Homo sapiens NUDT14 – Uridine diphosphate glucose pyrophosphatase NUDT14

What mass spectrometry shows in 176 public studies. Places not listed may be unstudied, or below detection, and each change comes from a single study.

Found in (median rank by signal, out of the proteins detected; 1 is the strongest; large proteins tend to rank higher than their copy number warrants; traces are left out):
bronchoalveolar lavage fluid — #780 of 1900 (2 studies, 660 to 910)
2-cell embryo — #1500 of 6100 (1 study)
lung microvascular endothelial cells — #1500 of 4600 (1 study)
CaOV3 cells — #1600 of 5000 (1 study)
brain — #1400 of 3700 (2 studies, 1100 to 1600)
germinal vesicle oocytes — #1900 of 6000 (1 study)
blood outgrowth endothelial cells — #2300 of 8300 (1 study)
iPSC-derived microglia — #2100 of 6500 (3 studies, 1800 to 2600)
frontal cortex — #1800 of 4100 (3 studies, 1600 to 2300)
prefrontal cortex — #2000 of 5100 (2 studies, 670 to 3400)
microglia — #2500 of 7200 (1 study)
NCI-H660 cells — #2900 of 9500 (1 study)
TT cells — #2700 of 8100 (1 study)
liver endothelial cells — #2800 of 8400 (1 study)
substantia nigra — #2200 of 5000 (2 studies, 2100 to 2300)
OVSAHO cells — #2200 of 5000 (1 study)
iPSC-derived cortical neurons — #2100 of 4600 (1 study)
brainstem — #2000 of 4000 (1 study)
EA.hy926 cells — #2800 of 7900 (2 studies, 2200 to 3400)
cardiac organoids — #2000 of 3900 (1 study)
COR-L24 cells — #2900 of 8500 (1 study)
Kasumi-1 cells — #1800 of 3000 (1 study)
blastocyst — #2500 of 5800 (1 study)
lung endothelial cells — #3000 of 8500 (1 study)
anterior lens capsule — #2400 of 5500 (1 study)
cerebral cortex — #2500 of 5600 (3 studies, 2300 to 3200)
exocrine pancreas — #2800 of 6700 (1 study)
kidney endothelial cells — #3100 of 8500 (1 study)
BT-549 cells — #2900 of 7200 (2 studies, 2700 to 3100)
MV4-11 cells — #2900 of 7400 (3 studies, 2000 to 6600)
endothelial colony forming cells — #3200 of 8300 (1 study)
cardiac endothelial cells — #3200 of 8400 (1 study)
iPSC-derived macrophages — #2600 of 5300 (3 studies, 2400 to 4200)
jejunal enteroids — #2900 of 6700 (1 study)
iPSC-derived midbrain dopaminergic neurons — #2900 of 6800 (2 studies, 2900 to 3000)
soleus muscle — #2200 of 3600 (1 study)
temporal lobe — #2200 of 3800 (1 study)
cerebral organoids — #3200 of 7500 (3 studies, 2000 to 5200)
pancreatic islets — #3100 of 6900 (1 study)
liver — #2900 of 6000 (3 studies, 2100 to 3800)
brain endothelial cells — #3400 of 8500 (1 study)
CA1 region of hippocampus — #2700 of 5300 (1 study)
SW1463 cells — #3500 of 8600 (1 study)
lung — #3700 of 9800 (2 studies, 3200 to 4200)
right atrium — #2700 of 5200 (2 studies, 2700 to 2800)
SW480 cells — #3600 of 8800 (2 studies, 2400 to 4700)
choroid plexus organoids — #3000 of 6300 (1 study)
Merkel cell carcinoma xenograft tumor (Homo sapiens with Mus musculus) — #3900 of 11000 (1 study)
Ewing sarcoma cells — #3300 of 7300 (1 study)
iPSC-derived neurons — #3300 of 7600 (2 studies, 3000 to 3600)
hippocampus — #2800 of 5000 (2 studies, 2300 to 3200)
aortic endothelial cells — #3600 of 8600 (1 study)
MFM223 and MDA-MB-231 cells — #3300 of 6900 (1 study)
left ventricle — #3100 of 6200 (3 studies, 2700 to 4200)
VCaP cells — #3400 of 7100 (1 study)
cortical organoids — #3100 of 6100 (1 study)
pancreatic neuroendocrine neoplasm — #3400 of 7000 (1 study)
skin tumor — #3300 of 6500 (1 study)
LPS141 cells — #3700 of 8200 (1 study)
THP-1 macrophages — #3000 of 5200 (4 studies, 2500 to 4800)
umbilical vein endothelial cells — #3300 of 6200 (2 studies, 2800 to 3700)
BT-474 cells — #3100 of 5400 (2 studies, 2600 to 3600)
ovarian tumor — #4000 of 8900 (1 study)
jejunal enterocytes — #3300 of 6200 (1 study)
SK-MEL-2 cells — #3800 of 8000 (1 study)
diffuse intrinsic pontine glioma cells — #2700 of 4100 (1 study)
entorhinal cortex — #2900 of 4800 (1 study)
prostate cancer organoids — #3600 of 7100 (1 study)
white matter — #3200 of 5200 (2 studies, 1700 to 4800)
perirhinal cortex — #3100 of 4900 (1 study)
myocardium — #3500 of 6000 (1 study)
SaOS-2 cells — #3300 of 5400 (2 studies, 1900 to 4700)
heart — #2900 of 4200 (1 study)
left atrium — #3300 of 5300 (1 study)
mammary epithelial and breast cancer cell lines — #3000 of 4300 (1 study)
induced neurons — #4300 of 8700 (2 studies, 4200 to 4300)
iPSC-derived cardiomyocytes — #3600 of 6300 (2 studies, 3300 to 4000)
intestinal organoid monolayers (Homo sapiens with microbial community) — #3700 of 6300 (1 study)
breast — #4000 of 7300 (1 study)
LS1034 cells — #4100 of 7900 (1 study)
MCF-7 cells — #4000 of 7100 (6 studies, 2800 to 5500)
monocyte-derived macrophages — #3600 of 5700 (2 studies, 3300 to 3900)
KURAMOCHI cells — #3400 of 5100 (1 study)
intestinal epithelial cell monolayers — #3500 of 5500 (1 study)
LP-1 cells — #4400 of 8100 (1 study)
liver metastasis — #4100 of 7000 (1 study)
AML cells — #4000 of 6600 (1 study)
T-REx-293 cells — #4600 of 8900 (1 study)
OPM-2 cells — #4400 of 8100 (1 study)
iPSC-derived dopaminergic neurons — #4600 of 8800 (1 study)
retinal pigment epithelium — #4200 of 7100 (1 study)
Panc 10.05 cells — #3700 of 5500 (1 study)
patient-derived tumoroids — #4100 of 6600 (1 study)
SEM cells — #4500 of 8100 (1 study)
MDA-MB-231 cells — #4500 of 8200 (4 studies, 2900 to 6300)
kidney cortex — #4000 of 6200 (1 study)
A549 cells — #4500 of 7900 (5 studies, 3900 to 6400)
prostate cancer cells — #5000 of 9600 (1 study)
LNCaP cells — #4100 of 6600 (3 studies, 4100 to 5000)
colorectal tumor — #5100 of 10000 (1 study)
pancreas — #4000 of 6200 (3 studies, 2000 to 4100)
AGS cells — #4100 of 6500 (2 studies, 3700 to 4600)
T47D cells — #3900 of 5800 (2 studies, 3300 to 4600)
colorectal cancer organoids — #4100 of 6200 (1 study)
Panc-1 cells — #4200 of 6600 (3 studies, 3000 to 5800)
PC-3 cells — #5100 of 9000 (1 study)
brain microvascular endothelial cells — #4400 of 6500 (2 studies, 3400 to 5400)
Ishikawa cells — #4500 of 6800 (1 study)
H441 cells — #4800 of 7700 (2 studies, 4500 to 5200)
NCI-H2030 cells — #4300 of 6200 (1 study)
EBC-1 cells — #4600 of 7100 (1 study)
hippocampal graft (Homo sapiens with Mus musculus) — #4900 of 7600 (1 study)
iPSC-derived retinal pigment epithelium — #4900 of 7600 (1 study)
THP-1 macrophages (Homo sapiens with Vaccinia virus) — #4900 of 7200 (1 study)
HCT116 cells — #5700 of 9000 (2 studies, 4300 to 7000)
lentoid bodies — #5600 of 8700 (1 study)
HEK293 cells — #5600 of 8700 (1 study)
A549 cells (Homo sapiens with Influenza A virus) — #5800 of 8800 (2 studies, 5600 to 5900)
mammary xenograft tumor (Homo sapiens with Mus musculus) — #5600 of 8100 (1 study)
PSN1 cells — #6200 of 8900 (1 study)
SK-MEL-28 cells — #7500 of 11000 (1 study)

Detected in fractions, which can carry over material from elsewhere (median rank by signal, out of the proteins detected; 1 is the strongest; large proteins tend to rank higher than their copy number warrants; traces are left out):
LS1034 cells, culture medium — #1100 of 5700 (1 study)
SW480 cells, culture medium — #1200 of 5100 (1 study)

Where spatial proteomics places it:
cytosol — iNeurons

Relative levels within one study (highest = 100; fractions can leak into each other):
HCC1143 cells 100, MDA-MB-157 cells 59, MCF7 cells 48, HCC38 cells 35, down to T47D cells 22
SUM185PE cells 100, HCC1937 cells 50, MDA-MB-453 cells 50, HCC2157 cells 44, down to BT-549 cells 33
COG-LL-394h cells 100, Kasumi-2 cells 85, COG-LL-355h cells 73, COG-LL-402h cells 69, down to BE-13 cells 20
TT cells 100, COR-L24 cells 85
HuH-6 cells 100, PLC/PRF/5 cells 63, SNU-182 cells 47, PH5CH hepatocytes 38, down to HuH-1 cells 4
MCF7 cells 100, NCI-H2030 cells 84, LPS141 cells 38, SK-MEL-2 cells 33, down to A431 cells 19
Huh-6 cells 100, PLC/PRF/5 cells 63, SNU-182 cells 47, PH5CH cells 38, down to HuH-1 cells 4
CaOV3 cells 100, OVSAHO cells 55, KURAMOCHI cells 25, SK-OV-3 cells 24, down to IGROV1 cells 12

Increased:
human A431 epidermoid carcinoma cells | gefitinib (48 h) vs untreated, both with control siRNA | 1.4× (n=3)
primary human brain microvascular endothelial cells expanded in culture | 100 µM paraquat (24 h) vs untreated | 1.9× (n=3)
10-week cortical organoids differentiated from human induced pluripotent stem cells vs human induced pluripotent stem cells (UCLiOO017-A-1 line) | cortical organoids (IDMA medium) vs undifferentiated iPSCs | quantified only in IDMA organoid (n=3)
10-week cortical organoids differentiated from human induced pluripotent stem cells vs human induced pluripotent stem cells (UCLiOO017-A-1 line) | cortical organoids (BrainPhys medium) vs undifferentiated iPSCs | quantified only in BrainPhys organoid (n=3)
human neural stem cells differentiated in culture for 14 days vs human neural stem cells in culture | 14 days of differentiation (PBS) vs undifferentiated | 1.7× (n=3)
human HT29 colorectal cancer cells | PHD2 and GSTP1 double knockout vs control | 1.6× (n=3)
proliferative early-passage human IMR90 lung fibroblasts | Inflachromene (5 days) vs untreated | 2.7× (n=3)
proliferative early-passage human IMR90 lung fibroblasts | DMAG-17 (3 days) vs untreated | 1.5× (n=3)
proliferative early-passage human IMR90 lung fibroblasts | serum starvation (0.01% FBS, 1 day) vs complete medium | 2.7× (n=3)
proliferative early-passage human IMR90 lung fibroblasts | hydrogen peroxide (2 h, lysed 24 h later) vs untreated | 2.1× (n=3)
human hiPSC-derived Ngn2-induced neurons vs human hiPSCs | Ngn2-induced neurons (18 days) vs hiPSCs | 11× (n=2)
H9 human embryonic stem cells differentiating into induced neurons by NGN2 induction | day 2 vs day 0 of neuronal differentiation | 1.7× (n=2)
H9 human embryonic stem cells differentiating into induced neurons by NGN2 induction | day 6 vs day 0 of neuronal differentiation | 1.3× (n=2)
H9 human embryonic stem cells differentiating into induced neurons by NGN2 induction | day 8 vs day 0 of neuronal differentiation | 2.8× (n=2)
H9 human embryonic stem cells differentiating into induced neurons by NGN2 induction | day 10 vs day 0 of neuronal differentiation | 4.1× (n=2)
H9 human embryonic stem cells differentiating into induced neurons by NGN2 induction | day 12 vs day 0 of neuronal differentiation | 4.7× (n=2)
human iPSC-derived cells carrying doxycycline-inducible NGN2, cultured feeder-free | day 7 of neuronal induction vs undifferentiated iPSCs | quantified only in Day 7 neurons (n=3)
human iPSC-derived cells carrying doxycycline-inducible NGN2, cultured feeder-free | day 14 of neuronal induction vs undifferentiated iPSCs | quantified only in Day 14 neurons (n=3)
human induced pluripotent stem cells 201B7 vs human dermal fibroblasts HDF1388 in culture | iPSC 201B7 vs parental dermal fibroblasts | quantified only in iPSC (n=3)
human iPSC-derived cardiomyocytes | day 60 vs day 5 of maturation, cTnC D65A mutant | quantified only in D65A day 60 flat (n=3)
human induced pluripotent stem cells differentiated into keratinocytes in culture | day 17 of differentiation vs day 0 | 2.5× (n=5)
human KOLF2.1J iPSCs differentiated into neurons in culture | day 7 of neuronal differentiation vs undifferentiated iPSCs | 4.4× (n=5)
human KOLF2.1J iPSCs differentiated into neurons in culture | day 10 of neuronal differentiation vs undifferentiated iPSCs | 9× (n=5)
human KOLF2.1J iPSCs differentiated into neurons in culture | day 14 of neuronal differentiation vs undifferentiated iPSCs | 10× (n=5)
human KOLF2.1J iPSCs differentiated into neurons in culture | day 21 of neuronal differentiation vs undifferentiated iPSCs | 9.7× (n=5)
human KOLF2.1J iPSCs differentiated into neurons in culture | day 28 of neuronal differentiation vs undifferentiated iPSCs | 11× (n=5)
immortalized human KM155C25 skeletal muscle satellite cells | differentiation day 1 (24 h) vs proliferating myoblasts (day -1) | 1.4× (n=3)
immortalized human KM155C25 skeletal muscle satellite cells | differentiation day 2 (48 h) vs proliferating myoblasts (day -1) | 2.1× (n=3)
immortalized human KM155C25 skeletal muscle satellite cells | differentiation day 3 (72 h) vs proliferating myoblasts (day -1) | 2.3× (n=3)
immortalized human KM155C25 skeletal muscle satellite cells | differentiation day 4 (96 h) vs proliferating myoblasts (day -1) | 2.4× (n=3)
human MCF7 breast cancer cells | STARD7 shRNA knockdown vs control shRNA | 2.4× (n=3)
human MCF7 breast cancer cells | tamoxifen-resistant (TAMR) vs parental, both serum-starved and unstimulated | 1.5× (n=3)
human MCF7 breast cancer cells | long-term estrogen-deprived (LTED) cells in their own estrogen-free medium vs parental cells in normal medium | 1.6× (n=3)
human MCF7 breast cancer cells | long-term estrogen deprivation vs parental regular medium | 1.5× (n=3)
human PANC-1 pancreatic cancer cells | RMC-7977 (168 h) vs DMSO | 2.6× (n=3)
human RD embryonal rhabdomyosarcoma cells | STAU1 knockdown vs control | 1.6× (n=3)
human SEM B-cell acute lymphoblastic leukemia cells carrying an auxin-inducible degron on CTCF | CTCF degradation by IAA (48 h) vs untreated | 1.4× (n=3)
in vitro differentiated human SGBS adipocytes | rosiglitazone vs DMSO (8 days) | 2.1× (n=3)
human SH-SY5Y neuroblastoma cells | differentiation for 10 days vs undifferentiated, wild type | 5.1× (n=3)
post-mortem middle temporal lobe grey matter from human donors | early-onset Alzheimer's disease vs age-matched cognitively unimpaired younger controls | 1.7× (n=11)

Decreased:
human ASC/TERT1 adipose-derived mesenchymal stem cells carrying a control shRNA vector | osteogenic induction for 14 days vs growth medium (day 0), control shRNA cells | 2× (n=3)
primary B cells isolated from human peripheral blood and cultured | EBV infection (2 days) vs uninfected | 1.8× (n=3)
primary B cells isolated from human peripheral blood and cultured | EBV infection (4 days) vs uninfected | 2.8× (n=3)
primary B cells isolated from human peripheral blood and cultured | EBV infection (7 days) vs uninfected | 2.5× (n=3)
primary B cells isolated from human peripheral blood and cultured | EBV infection (14 days) vs uninfected | 1.9× (n=3)
primary human brain microvascular endothelial cells grown in culture | 50 µM morphine (24 h) vs untreated | 1.5× (n=3)
colorectal carcinoma tissue vs colorectal adenoma tissue | colorectal cancer vs adenoma | 1.7× (n=30)
human HMC3 microglial cells | narciclasine (24 h) vs DMSO | 2.2× (n=3)
human iPSC-derived (KOLF2.1J) neurons differentiated for 21 days | HSV-1 (MOI 0.1, 5 days) vs mock infection | 1.6× (n=3)
human iPSC-derived (KOLF2.1J) neurons differentiated for 21 days | HSV-1 (MOI 1, 5 days) vs mock infection | 1.8× (n=3)
human jejunal enteroids derived from adult stem cells | basal-out suspension culture vs Matrigel culture, both in differentiation medium for 6 days | 1.9× (n=4)
human induced pluripotent stem cell-derived retinal pigment epithelium monolayers | 48 h after enzymatic dissociation vs undissociated monolayer | 1.4× (n=3)
human UM-Chor1 chordoma cells expressing Cas9 | TBXT-inhibiting DARPin D4 vs control DARPin E3_5, both with non-targeting sgRNA | 1.5× (n=3)

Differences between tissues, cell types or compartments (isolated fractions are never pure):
Homo sapiens | primary adipocytes vs stromal vascular fraction | 2.8× higher (n=7)
Homo sapiens CD4+ T cells | nucleus vs cytosol, resting cells | 3.3× lower (n=3)
Homo sapiens CD4+ T cells | membrane/organelle fraction vs cytosol, resting cells | 2.8× lower (n=3)
cortical brain tissue of healthy adult humans | isolated cerebral vessels vs bulk cortical tissue | 9.8× lower (n=4)
laser-microdissected epithelial cells from human fallopian tube lesions and high-grade serous carcinoma | FOXJ1-positive vs FOXJ1-negative epithelium | 1.7× higher (n=25)
Homo sapiens | KURAMOCHI vs OVSAHO cells | 2.2× lower (n=6)
Homo sapiens | KURAMOCHI vs CAOV3 cells | 4× lower (n=6)